**OPHN1 Oligophrenin-1, Homo sapiens**

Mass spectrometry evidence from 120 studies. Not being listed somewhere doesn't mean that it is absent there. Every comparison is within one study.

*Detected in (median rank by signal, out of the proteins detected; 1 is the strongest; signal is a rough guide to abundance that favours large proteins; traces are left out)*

- D283 Med cells — no. 1600 of 9600 (1 study)
- sperm — no. 1200 of 3800 (2 studies, 240 to 2200)
- prefrontal cortex — no. 1900 of 8500 (1 study)
- perirhinal cortex — no. 1600 of 4900 (1 study)
- blood platelets — no. 1400 of 3700 (2 studies, 1300 to 1500)
- MO3.13 cells — no. 980 of 1700 (1 study)
- BT-20 cells — no. 2500 of 8100 (1 study)
- brain — no. 2100 of 5100 (3 studies, 1800 to 2600)
- platelets — no. 1800 of 3500 (3 studies, 1400 to 2300)
- blastocyst — no. 2400 of 5800 (1 study)
- low-grade serous ovarian cancer cells — no. 1900 of 3400 (1 study)
- mesenchymal stem cells — no. 2600 of 6300 (1 study)
- SW480 cells — no. 3000 of 7800 (2 studies, 2900 to 3000)
- iPSC-derived neural cells — no. 3100 of 8300 (1 study)
- placenta barrier model — no. 2900 of 7000 (1 study)
- CA1 region of hippocampus — no. 2600 of 5300 (1 study)
- high-grade glioma — no. 2500 of 4600 (1 study)
- kidney tubular epithelial cells — no. 3600 of 9200 (1 study)
- entorhinal cortex — no. 2600 of 4800 (1 study)
- white matter — no. 3300 of 6900 (1 study)
- hippocampus — no. 2700 of 4700 (2 studies, 2600 to 2800)
- Merkel cell carcinoma xenograft tumor (Homo sapiens with Mus musculus) — no. 4100 of 11000 (1 study)
- OVCAR-8 cells — no. 3300 of 6300 (2 studies, 2700 to 3900)
- renal proximal tubular epithelial cells (Homo sapiens with BK polyomavirus) — no. 3300 of 6400 (1 study)
- induced neurons — no. 3700 of 7800 (2 studies, 3400 to 4000)
- renal proximal tubular epithelial cells — no. 3300 of 6400 (1 study)
- cortical organoids — no. 3100 of 5400 (2 studies, 3000 to 3200)
- iPSC-derived astrocytes (Homo sapiens with JC polyomavirus) — no. 3700 of 7600 (1 study)
- iPSC-derived astrocytes — no. 3100 of 5200 (1 study)
- HFFF-TERT fibroblasts — no. 3600 of 7000 (1 study)
- HFFF-TERT fibroblasts (Homo sapiens with Vaccinia virus) — no. 3700 of 7200 (1 study)
- MRC-5 cells — no. 3400 of 5900 (1 study)
- osteosarcoma cells — no. 3700 of 7100 (1 study)
- MRC-5 cells (Homo sapiens with Simian adenovirus Y25 with Severe acute respiratory syndrome coronavirus 2) — no. 3400 of 5900 (1 study)
- midbrain organoids — no. 3500 of 6300 (1 study)
- articular chondrocytes — no. 3800 of 7200 (1 study)
- 2-cell embryo — no. 3500 of 6100 (1 study)
- MDA-MB-231 cells — no. 3700 of 6600 (7 studies, 1900 to 5500)
- ARPE-19 cells — no. 4100 of 8300 (1 study)
- HMC3 cells — no. 4100 of 8200 (1 study)
- medulloblastoma — no. 4200 of 8200 (1 study)
- medulloblastoma tumor — no. 4200 of 8300 (1 study)
- MDA-MB-468 cells — no. 4300 of 8800 (2 studies, 3700 to 5000)
- skin tumor — no. 3700 of 6500 (1 study)
- iPSC-derived microglia — no. 3800 of 6500 (1 study)
- cerebral cortex — no. 3500 of 5600 (3 studies, 3000 to 4000)
- peripheral blood mononuclear cells — no. 3700 of 6300 (1 study)
- 1BR3-hTERT cells — no. 4100 of 7400 (1 study)
- luminal progenitor cells — no. 3700 of 5800 (1 study)
- SK-MEL-28 cells — no. 5000 of 11000 (1 study)
- temporal cortex — no. 3500 of 5300 (1 study)
- osteoblasts — no. 4100 of 7100 (1 study)
- cerebral organoids — no. 4300 of 7800 (1 study)
- differentiated neural progenitor cells — no. 3800 of 5900 (1 study)
- A549 cells (Homo sapiens with Influenza A virus) — no. 4600 of 8600 (1 study)
- HAP1 cells — no. 4500 of 8300 (2 studies, 3100 to 6000)
- bone marrow mesenchymal stem cells — no. 4200 of 7100 (1 study)
- U2OS cells — no. 4700 of 8800 (2 studies, 3300 to 6100)
- LGG275 astrocytoma cells — no. 3700 of 5300 (1 study)
- hTERT RPE-1 cells — no. 4400 of 7800 (2 studies, 3500 to 5400)
- hippocampal graft (Homo sapiens with Mus musculus) — no. 4400 of 7600 (1 study)
- telencephalic organoids — no. 4000 of 5900 (1 study)
- Ishikawa cells — no. 4300 of 6800 (1 study)
- LM2 cells — no. 4600 of 7400 (1 study)
- MFM223 and MDA-MB-231 cells — no. 4500 of 6900 (1 study)
- giant cell tumor of bone cells — no. 4600 of 7000 (1 study)
- SKOV3-IP1 cells — no. 4400 of 6300 (1 study)
- SUM159PT cells — no. 4900 of 7200 (1 study)
- glioblastoma cells — no. 5500 of 8700 (2 studies, 4100 to 7000)
- 1321N1 cells — no. 6200 of 11000 (1 study)
- iPSC-derived dopaminergic neurons — no. 5600 of 8800 (1 study)
- HT-1080 cells — no. 5600 of 8900 (1 study)
- SH-SY5Y cells — no. 5900 of 9400 (3 studies, 5600 to 6300)
- cultured cancer cells — no. 5600 of 8300 (1 study)
- BLM cells — no. 5400 of 7700 (1 study)
- PANC-1 cells — no. 5700 of 8400 (1 study)
- HEK293 cells — no. 5800 of 8500 (2 studies, 5600 to 5900)
- IMR-90 cells — no. 5800 of 8500 (1 study)
- Huh7 cells — no. 6900 of 11000 (1 study)

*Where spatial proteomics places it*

- nucleus (UniProt gives postsynapse and presynapse) — U2OS cells
- ribosome — SGBS adipocytes
- mitochondrion (UniProt gives postsynapse and presynapse) — iPSC-CMs

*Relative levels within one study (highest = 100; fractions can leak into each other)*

- pleura cancer cell lines 100, endometrium cancer cell lines 76, breast cancer cell lines 70, urinary tract cancer cells 65, down to haematopoietic and lymphoid cancer cell lines 27
- BT-20 cells 100, HCC1143 cells 77, HCC1419 cells 58, CAL-51 cells 55, down to MDA-MB-157 cells 34
- MDA-MB-231 cells 100, MDA-MB-468 cells 67, HCC2157 cells 46, HCC1937 cells 44, down to BT-549 cells 32

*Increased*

- ITM2B knockdown vs control [migrasomes purified from human 786-O renal carcinoma cells]: 1.6× (n=3)
- cortical organoids (IDMA medium) vs undifferentiated iPSCs [10-week cortical organoids differentiated from human induced pluripotent stem cells vs human induced pluripotent stem cells (UCLiOO017-A-1 line)]: quantified only in IDMA organoid (n=3)
- cortical organoids (BrainPhys medium) vs undifferentiated iPSCs [10-week cortical organoids differentiated from human induced pluripotent stem cells vs human induced pluripotent stem cells (UCLiOO017-A-1 line)]: quantified only in BrainPhys organoid (n=3)
- luminespib vs DMSO [CT5-3hTERT cancer-associated fibroblast spheroids]: 8.1× (n=3)
- embryoid body differentiation vs undifferentiated stem cells [embryoid bodies differentiated from human H9 embryonic stem cells vs human H9 embryonic stem cells]: 1.3× (n=3)
- embryoid body differentiation vs undifferentiated stem cells [embryoid bodies differentiated from human HS980 embryonic stem cells vs human HS980 embryonic stem cells]: 2.7× (n=3)
- Ngn2-induced neurons (18 days) vs hiPSCs [human hiPSC-derived Ngn2-induced neurons vs human hiPSCs]: 72× (n=2)
- day 2 vs day 0 of neuronal differentiation [H9 human embryonic stem cells differentiating into induced neurons by NGN2 induction]: 1.4× (n=2)
- day 4 vs day 0 of neuronal differentiation [H9 human embryonic stem cells differentiating into induced neurons by NGN2 induction]: 3.2× (n=2)
- day 6 vs day 0 of neuronal differentiation [H9 human embryonic stem cells differentiating into induced neurons by NGN2 induction]: 4.6× (n=2)
- day 8 vs day 0 of neuronal differentiation [H9 human embryonic stem cells differentiating into induced neurons by NGN2 induction]: 2.7× (n=2); this study has 2 more such comparisons
- day 7 of neuronal induction vs undifferentiated iPSCs [human iPSC-derived cells carrying doxycycline-inducible NGN2, cultured feeder-free]: quantified only in Day 7 neurons (n=3)
- day 14 of neuronal induction vs undifferentiated iPSCs [human iPSC-derived cells carrying doxycycline-inducible NGN2, cultured feeder-free]: quantified only in Day 14 neurons (n=3)
- pro-fibrotic conditions (no bFGF, higher seeding density) vs control (bFGF) [decellularized extracellular matrix deposited by iPSC-derived cardiac fibroblasts]: 2.6× (n=3)
- day 60 vs day 5 of maturation, cTnC D65A mutant [human iPSC-derived cardiomyocytes]: quantified only in D65A day 60 flat (n=3)
- iPSC-derived endothelial cells (day 21) vs undifferentiated iPSCs [human iPSC-derived endothelial cells vs human induced pluripotent stem cells]: 8.4× (n=3)
- day 14 of neuronal differentiation vs undifferentiated iPSCs [human KOLF2.1J iPSCs differentiated into neurons in culture]: quantified only in day 14 (n=5)
- day 21 of neuronal differentiation vs undifferentiated iPSCs [human KOLF2.1J iPSCs differentiated into neurons in culture]: quantified only in day 21 (n=5)
- day 28 of neuronal differentiation vs undifferentiated iPSCs [human KOLF2.1J iPSCs differentiated into neurons in culture]: quantified only in day 28 (n=5)
- long-term estrogen-deprived (LTED) vs parental, both serum-starved and unstimulated [human MCF7 breast cancer cells]: 7.3× (n=3)
- tamoxifen-resistant (TAMR) vs parental, both serum-starved and unstimulated [human MCF7 breast cancer cells]: 12× (n=3)
- long-term estrogen-deprived (LTED) cells in their own estrogen-free medium vs parental cells in normal medium [human MCF7 breast cancer cells]: quantified only in LTED (n=3)
- tamoxifen-resistant (TAMR) cells with 4-hydroxytamoxifen vs parental cells in normal medium [human MCF7 breast cancer cells]: quantified only in TAMR (n=3)
- palbociclib (7 days) vs DMSO, in serum-containing medium [human MDA-MB-231 breast cancer cells]: 1.6× (n=2)
- palbociclib (7 days) vs DMSO, serum-free medium for the last 24 h [human MDA-MB-231 breast cancer cells]: 1.5× (n=3)
- RMC-7977 (168 h) vs DMSO [human PANC-1 pancreatic cancer cells]: 1.7× (n=3)
- day 3 vs day 0 of neuronal induction, 2D culture [human ReNcell neural stem cells differentiated into neurons]: 3.5× (n=2)
- day 8 vs day 0 of neuronal induction, 2D culture [human ReNcell neural stem cells differentiated into neurons]: 4.6× (n=2)
- day 18 vs day 0 of neuronal induction, 2D culture [human ReNcell neural stem cells differentiated into neurons]: 3.4× (n=2)
- day 3 vs day 0 of neuronal induction, 3D culture [human ReNcell neural stem cells differentiated into neurons]: 2.9× (n=2); this study has 2 more such comparisons
- day 60 vs day 40 [intact dorsal forebrain-enriched telencephalic organoids grown from human H9 embryonic stem cells]: 1.3× (n=3)
- aging vs control [human WI-38 fibroblast cells]: 1.4×

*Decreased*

- covalent PIN1 inhibitor CL71 vs DMSO [cultured human cells]: 1.3× (n=2)
- narciclasine (24 h) vs DMSO [human HMC3 microglial cells]: 1.6× (n=3)
- Torin2 (24 h) vs DMSO [human HMC3 microglial cells]: 2.6× (n=3)
- squamous cell carcinoma vs adenocarcinoma [early-stage non-small cell lung cancer tumours]: 1.4× (n=32)
- large cell carcinoma vs adenocarcinoma [early-stage non-small cell lung cancer tumours]: 1.4× (n=22)
- large cell neuroendocrine carcinoma vs adenocarcinoma [early-stage non-small cell lung cancer tumours]: 1.6× (n=10)
- TGF-β1 vs untreated [human LX-2 hepatic stellate cell line lysates]: quantified only in Control (n=6)
- CASP3 shRNA vs scrambled shRNA, 3 days after transduction [human MDA-MB-231 breast cancer cells]: 1.4× (n=2)
- 48 h after enzymatic dissociation vs undissociated monolayer [human induced pluripotent stem cell-derived retinal pigment epithelium monolayers]: 1.3× (n=3)
- BAP1 overexpression vs control [trophoblast organoids derived from human trophoblast stem cells]: 2× (n=3)

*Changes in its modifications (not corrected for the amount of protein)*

- S643 phosphorylation (O60890): vvDD-IL2 vaccinia virus infection vs mock [human PANC-1 pancreatic carcinoma cells]: 1.5× higher (n=4)
- S652 phosphorylation (O60890): 10% serum (10 min) vs untreated [human BT-474 cells]: 12× lower (n=4)
- S652 phosphorylation (O60890): MRTX1257 (72 h) vs DMSO [human NCI-H358 lung cancer cells]: 1.5× higher (n=4)
- S652 phosphorylation (O60890): 2 µM rosiglitazone vs solvent control [differentiated human SGBS adipocytes at day 12]: 2.4× lower (n=4)
- S652 phosphorylation (O60890): 8 days vs 0 min of differentiation [human pluripotent stem cells differentiating into cerebral organoids]: 1.5× higher (n=4)
- S652 phosphorylation (O60890): 10 µM L41 (72 h) vs untreated [human U251 glioblastoma cells]: 1.8× lower (n=4)
- S652 phosphorylation (O60890): 10 µM ALGERNON (72 h) vs untreated [human U251 glioblastoma cells]: 1.6× lower (n=4)
- T753 phosphorylation (O60890): 10% serum (10 min) vs untreated [human DLD-1 cells]: 1.9× lower (n=4)
- T753 phosphorylation (O60890): 10% serum (10 min) vs untreated [human HaCaT cells]: 2× lower (n=4)
- Y370 phosphotyrosine (O60890): CRP-XL (10 µg/ml, 5 min) vs resting [washed blood platelets from healthy adult volunteers]: 4.2× higher (n=5)
- Y370 phosphorylation (O60890): imatinib vs untreated in K562 [human K562 chronic myeloid leukemia cells and their imatinib-resistant derivative ImR]: 1.7× lower (n=4)